**R3HCC1 (R3H and coiled-coil domain-containing protein 1) in Homo sapiens [Q9Y3T6]**

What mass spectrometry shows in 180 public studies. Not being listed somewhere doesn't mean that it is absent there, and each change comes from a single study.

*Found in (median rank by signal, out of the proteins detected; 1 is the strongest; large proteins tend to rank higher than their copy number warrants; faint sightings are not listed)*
* glioblastoma; rank 2600 of 8300 (2 studies, 2000 to 3200)
* T-REx-293 cells; rank 2700 of 8900 (1 study)
* 22Rv1 cells; rank 2500 of 6700 (3 studies, 2000 to 4000)
* iPSC-derived neurons; rank 2900 of 8100 (3 studies, 2800 to 4500)
* 2-cell embryo; rank 2700 of 6100 (1 study)
* cholangiocytes; rank 3100 of 7500 (1 study)
* valve interstitial cells; rank 3300 of 7600 (1 study)
* fibroblasts; rank 3300 of 7300 (1 study)
* fibroblasts (Homo sapiens with Murine respirovirus); rank 3300 of 7300 (1 study)
* blood; rank 2400 of 3400 (1 study)
* U2OS cells; rank 3800 of 8700 (3 studies, 2800 to 6400)
* glioma stem cells; rank 3900 of 8500 (2 studies, 2000 to 5900)
* neural progenitor cells; rank 3500 of 6700 (2 studies, 3100 to 3900)
* iPSC-derived neuronal cells; rank 3700 of 7600 (1 study)
* MM.1S cells; rank 3600 of 7000 (3 studies, 3200 to 4600)
* SUM159PT cells; rank 3400 of 6400 (1 study)
* umbilical vein endothelial cells; rank 3500 of 6500 (1 study)
* induced pluripotent stem cells; rank 3900 of 8000 (3 studies, 3100 to 4300)
* LNCaP cells; rank 3900 of 7700 (2 studies, 3200 to 4500)
* A375 cells; rank 3900 of 8000 (3 studies, 3200 to 6000)
* brain; rank 3600 of 6300 (1 study)
* KBM-7 cells; rank 4000 of 7500 (1 study)
* OVCAR-8 cells; rank 3700 of 6600 (1 study)
* HFFF-TERT fibroblasts (Homo sapiens with Human betaherpesvirus 5); rank 4000 of 7800 (1 study)
* AML cells; rank 3800 of 6600 (1 study)
* Flp-In 293 cells; rank 4100 of 7700 (1 study)
* RKO cells; rank 3900 of 7000 (3 studies, 3600 to 5000)
* fibroblasts (Homo sapiens with human cytomegalovirus); rank 3800 of 6600 (1 study)
* SEM cells; rank 4300 of 8100 (1 study)
* BE(2)-C cells; rank 4100 of 7400 (1 study)
* HFFF-TERT fibroblasts (Homo sapiens with human cytomegalovirus); rank 4000 of 7300 (1 study)
* NCI-H660 cells; rank 4600 of 9500 (1 study)
* double-positive cells; rank 3600 of 5800 (1 study)
* cancer cell lines; rank 4100 of 7300 (1 study)
* HEK293 Flp-In cells; rank 4500 of 8400 (1 study)
* Jurkat cells; rank 4200 of 7500 (5 studies, 4000 to 6000)
* neurons; rank 3700 of 5800 (1 study)
* A549-hACE2 cells (Homo sapiens with Severe acute respiratory syndrome coronavirus 2); rank 4000 of 6700 (1 study)
* HEK293T cells; rank 4200 of 7300 (14 studies, middle half 3700 to 4600)
* NB1 cells; rank 4000 of 6700 (1 study)
* MEG-01 cells; rank 4200 of 7400 (1 study)
* HFFF2 cells; rank 4000 of 6700 (1 study)
* kidney endothelial cells; rank 4600 of 8500 (1 study)
* A549-hACE2 cells; rank 4100 of 6700 (1 study)
* LM2 cells; rank 4300 of 7400 (1 study)
* SW1990 cells; rank 4200 of 7000 (1 study)
* liver endothelial cells; rank 4600 of 8400 (1 study)
* HL-60 cells; rank 3900 of 5900 (1 study)
* brain endothelial cells; rank 4700 of 8500 (1 study)
* exocrine pancreas; rank 4200 of 6700 (1 study)
* aortic endothelial cells; rank 4700 of 8600 (1 study)
* SK-MEL-2 cells; rank 4600 of 8000 (1 study)
* LPS141 cells; rank 4600 of 8200 (1 study)
* urothelial cells; rank 4400 of 7500 (1 study)
* SNU-C5 cells (Homo sapiens with Escherichia coli); rank 4900 of 9100 (1 study)
* blood outgrowth endothelial cells; rank 4700 of 8300 (1 study)
* OV81.2 cells; rank 4400 of 7200 (1 study)
* iPSC-derived neural cells; rank 4700 of 8300 (1 study)
* SK-MEL-147 cells; rank 4700 of 8000 (1 study)
* left ventricle; rank 4300 of 6700 (2 studies, 3900 to 4700)
* PEO1 cells; rank 4200 of 6300 (1 study)
* HEK293 cells; rank 4800 of 8200 (11 studies, middle half 4000 to 5300)
* SNU-C5 cells; rank 4700 of 8000 (1 study)
* lymphoma cell lines; rank 5100 of 9100 (1 study)
* cardiac endothelial cells; rank 4900 of 8400 (1 study)
* K562 cells; rank 4600 of 7500 (9 studies, middle half 4500 to 5000)
* urothelial cells (Homo sapiens with BK polyomavirus); rank 4600 of 7500 (1 study)
* lung endothelial cells; rank 4900 of 8500 (1 study)
* induced neurons; rank 4800 of 8100 (2 studies, 4500 to 5200)
* HAP1 cells; rank 4600 of 7200 (8 studies, middle half 3800 to 4700)
* KCNR cells; rank 5000 of 8700 (1 study)
* THP-1 cells; rank 4300 of 6400 (1 study)
* A549 cells; rank 4800 of 7900 (7 studies, 3400 to 6200)
* 1BR3-hTERT cells; rank 4700 of 7400 (1 study)
* HT-29 cells; rank 4700 of 7500 (1 study)
* embryoid bodies; rank 5200 of 9000 (1 study)
* Huh7 cells; rank 5200 of 9000 (4 studies, 1200 to 5900)
* renal proximal tubular epithelial cells (Homo sapiens with BK polyomavirus); rank 4800 of 7500 (1 study)
* renal proximal tubular epithelial cells; rank 4800 of 7500 (1 study)
* HCT116 cells; rank 4700 of 7400 (11 studies, middle half 4000 to 5100)
* NCI-H2030 cells; rank 4900 of 7900 (1 study)
* Calu-3 cells (Homo sapiens with Severe acute respiratory syndrome coronavirus 2); rank 4800 of 7500 (2 studies, 4700 to 5000)
* SK-MEL-28 cells; rank 5800 of 11000 (1 study)
* GSC456 glioblastoma stem cells; rank 4700 of 7000 (1 study)
* A549 cells (Homo sapiens with Influenza A virus); rank 5200 of 8600 (1 study)
* PC-3 cells; rank 5300 of 9000 (1 study)
* Ishikawa cells; rank 4600 of 6800 (1 study)
* SH-SY5Y cells; rank 5300 of 8900 (4 studies, 4400 to 6200)
* MelJuSo cells; rank 4600 of 6700 (1 study)
* MEL202 R625G-DEG cells; rank 5100 of 7900 (1 study)
* foreskin fibroblasts; rank 5400 of 9000 (1 study)
* NCI-H929 cells; rank 5300 of 8500 (1 study)
* embryonic stem cells; rank 5600 of 9300 (2 studies, 5400 to 5800)
* HT-1080 cells; rank 5500 of 8900 (1 study)
* medulloblastoma; rank 5400 of 8200 (1 study)
* NALM-6 cells; rank 5300 of 8100 (1 study)
* endothelial colony forming cells; rank 5400 of 8300 (1 study)
* HUVEC; rank 5600 of 8900 (2 studies, 4900 to 6300)
* HepG2 cells; rank 5600 of 9000 (2 studies, 5300 to 6000)
* medulloblastoma tumor; rank 5400 of 8300 (1 study)
* HMy2.C1R cells; rank 5200 of 7700 (1 study)
* iPSC-derived cardiomyocytes; rank 5700 of 8800 (2 studies, 4300 to 7000)
* MAST109 cells; rank 5700 of 8700 (1 study)
* MDA-MB-231 cells; rank 5400 of 7700 (1 study)
* kidney tubular epithelial cells; rank 5900 of 9200 (1 study)
* ARPE-19 cells; rank 5600 of 8300 (1 study)
* Mast97 cells; rank 5800 of 8700 (1 study)
* Flp-In T-REx 293 cells; rank 5800 of 8300 (1 study)
* MDA-MB-468 cells; rank 5900 of 8800 (2 studies, 4600 to 7300)
* mobilized peripheral blood CD34+ cells; rank 5800 of 8300 (1 study)
* trophectoderm-like cells; rank 6000 of 8600 (1 study)
* prostate cancer cells; rank 6400 of 9600 (1 study)
* 1321N1 cells; rank 6800 of 11000 (1 study)
* Merkel cell carcinoma xenograft tumor (Homo sapiens with Mus musculus); rank 6800 of 11000 (1 study)

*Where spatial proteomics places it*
* cytosol; NCI-H1975 cells, NCI-H2009 cells, Flp-In 293 cells, HEK293 cells
* cytosol, including cytoskeleton; HCC827 cells, MCF7 cells, NCI-H322 cells

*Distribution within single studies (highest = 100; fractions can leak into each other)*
* haematopoietic and lymphoid cancer cell lines 100, urinary tract cancer cells 82, prostate cancer cell lines 77, lung cancer cell lines 68, down to biliary tract cancer cell lines 34
* CAL-51 cells 100, T47D cells 91, HCC1143 cells 74, HCC1419 cells 72, down to BT-20 cells 34
* RCH-ACV cells 100, A3 cells 95, KARPAS-45 cells 92, Jurkat cells 85, down to P30-OHKUBO cells 43

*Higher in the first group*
* human 22Rv1 prostate cancer cells vs human RWPE-1 benign prostate epithelial cells | 22Rv1 prostate cancer cells vs benign RWPE-1 cells, both in MEM | 3.7x (n=3)
* human ASC/TERT1 adipose-derived mesenchymal stem cells carrying a control shRNA vector | osteogenic induction for 14 days vs growth medium (day 0), control shRNA cells | 1.9x (n=3)
* chromatin fraction of human BLaER1 cells | 24 h after induction vs uninduced, both DMSO vehicle | 3.4x (n=3)
* human Calu-3 cells | SARS-CoV-2 infection (24 h) vs mock | 1.4x (n=3)
* human clear cell renal cell carcinoma (ccRCC) cell line cells | STBD1 siRNA knockdown vs control siRNA | 1.6x (n=3)
* brain microvessels isolated from post-mortem human cortex | development group (neonates and infants) vs children and adults | 2x (n=10)
* 10-week cortical organoids differentiated from human induced pluripotent stem cells vs human induced pluripotent stem cells (UCLiOO017-A-1 line) | cortical organoids (IDMA medium) vs undifferentiated iPSCs | quantified only in IDMA organoid (n=3)
* 10-week cortical organoids differentiated from human induced pluripotent stem cells vs human induced pluripotent stem cells (UCLiOO017-A-1 line) | cortical organoids (BrainPhys medium) vs undifferentiated iPSCs | quantified only in BrainPhys organoid (n=3)
* human hiPSC-derived Ngn2-induced neurons vs human hiPSCs | Ngn2-induced neurons (18 days) vs hiPSCs | 5.2x (n=2)
* H9 human embryonic stem cells differentiating into induced neurons by NGN2 induction | day 2 vs day 0 of neuronal differentiation | 1.6x (n=2)
* H9 human embryonic stem cells differentiating into induced neurons by NGN2 induction | day 4 vs day 0 of neuronal differentiation | 1.7x (n=2)
* H9 human embryonic stem cells differentiating into induced neurons by NGN2 induction | day 6 vs day 0 of neuronal differentiation | 1.6x (n=2)
* H9 human embryonic stem cells differentiating into induced neurons by NGN2 induction | day 8 vs day 0 of neuronal differentiation | 1.5x (n=2); this study has 2 more such comparisons
* human iPSC-derived cells carrying doxycycline-inducible NGN2, cultured feeder-free | day 14 of neuronal induction vs undifferentiated iPSCs | 1.6x (n=3)
* human induced pluripotent stem cells 201B7 vs human dermal fibroblasts HDF1388 in culture | iPSC 201B7 vs parental dermal fibroblasts | 1.7x (n=3)
* human KOLF2.1J iPSCs differentiated into neurons in culture | day 3 of neuronal differentiation vs undifferentiated iPSCs | 1.7x (n=5)
* human KOLF2.1J iPSCs differentiated into neurons in culture | day 7 of neuronal differentiation vs undifferentiated iPSCs | 1.5x (n=5)
* human KOLF2.1J iPSCs differentiated into neurons in culture | day 10 of neuronal differentiation vs undifferentiated iPSCs | 1.6x (n=5)
* human KOLF2.1J iPSCs differentiated into neurons in culture | day 14 of neuronal differentiation vs undifferentiated iPSCs | 1.6x (n=5); this study has 2 more such comparisons
* immortalized human KM155C25 skeletal muscle satellite cells | differentiation day 3 (72 h) vs proliferating myoblasts (day -1) | 1.3x (n=3)
* human LNCaP prostate cancer cells vs human RWPE-1 benign prostate epithelial cells | LNCaP prostate cancer cells vs benign RWPE-1 cells, both in MEM | 2.6x (n=3)
* human MDA-MB-231 triple-negative breast cancer cells | cisplatin-resistant vs cisplatin-sensitive | quantified only in cisplatin resistant (n=3)
* human PC3 prostate cancer cells vs human RWPE-1 benign prostate epithelial cells | PC3 prostate cancer cells vs benign RWPE-1 cells, both in MEM | 2.7x (n=3)
* human SH-SY5Y neuroblastoma cells | differentiated vs undifferentiated, wild type | 1.5x (n=3)

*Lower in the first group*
* human HCC827 lung adenocarcinoma cells | gefitinib-resistant HCC827/GR vs parental HCC827 | quantified only in HCC827 parental (n=3)
* human HEK293T cells | chronic heat stress 39 °C for 4 days vs 37 °C, Hsp90β knockout | 1.7x (n=3)
* human induced pluripotent stem cells differentiated into keratinocytes in culture | day 17 of differentiation vs day 0 | 1.6x (n=5)
* human MDA-MB-231 breast cancer cells | palbociclib (7 days) vs DMSO, in serum-containing medium | 1.6x (n=2)
* human MDA-MB-231 breast cancer cells | palbociclib (7 days) vs DMSO, serum-free medium for the last 24 h | 1.3x (n=3)
* tissue-engineered human veins | reconditioning with whole blood vs decellularized | 1.3x (n=15)

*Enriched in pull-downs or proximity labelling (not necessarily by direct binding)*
* anti-FLAG pull-downs from human DU145 cells | SpCas9-Flag pull-down vs negative control pull-down | quantified only in SpCas9-Flag (n=3)
* anti-IGF2BP3 or control IgG immunoprecipitates from human HCT116 cells | anti-IGF2BP3 pull-down vs control IgG, DMSO vehicle | quantified only in IGF2BP3 DMSO (n=3)
* Strep-tag pull-downs from human HEK293 cells | One-STrEP-LGP2 pull-down vs One-STrEP-Cherry pull-down | quantified only in LGP2 bait (n=3)
* streptavidin pull-downs of APEX2-labelled proteins from human HEK293T cells expressing APEX2 fusion constructs | wild-type ZFP36L1-APEX2 pull-down vs GFP-APEX2 control | 2.4x (n=3)
* nucleic acid affinity pull-downs from lysates of human THP-1 cells | 5' cap0 dsRNA vs 5' hydroxyl dsRNA | quantified only in dsRNA-CAP0 (n=4)

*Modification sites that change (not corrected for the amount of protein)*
* S236 phosphorylation (Q9Y3T6): human cardiac myocytes (HCM) in culture | 10% serum (10 min) vs untreated | 2.4x lower (n=4)
* S236 phosphorylation (Q9Y3T6): human DLD-1 cells | 10% serum (10 min) vs untreated | 1.5x lower (n=4)
* S236 phosphorylation (Q9Y3T6): human ML-1 cells | 10% serum (10 min) vs untreated | 2x lower (n=4)
* S236 phosphorylation (Q9Y3T6): human retinal pigment epithelial cells | okadaic acid vs untreated | 3x higher (n=3)
* S236 phosphorylation (Q9Y3T6): human RPE1 epithelial cells | DYRK1B-SFB overexpression (doxycycline, 36 h) vs DYRK1B control line | 1.7x lower (n=2)
* S236 phosphorylation (Q9Y3T6): human RPE-1 retinal pigment epithelial cells | DYRK1A(WT)-SFB overexpression vs parental | 1.7x lower (n=4)
* S236 phosphorylation (Q9Y3T6): human RPE-1 retinal pigment epithelial cells | kinase-dead DYRK1A(K188R)-SFB vs wild-type DYRK1A-SFB overexpression | 1.4x higher (n=4)
* S236 phosphorylation (Q9Y3T6): human SW-480 colorectal adenocarcinoma cells | LB-100 (4 µM, 12 h) vs untreated | 2.3x higher (n=4)
* T237 phosphorylation (Q9Y3T6): human pluripotent stem cells differentiating into cerebral organoids | 8 days vs 0 min of differentiation | 1.7x higher (n=4)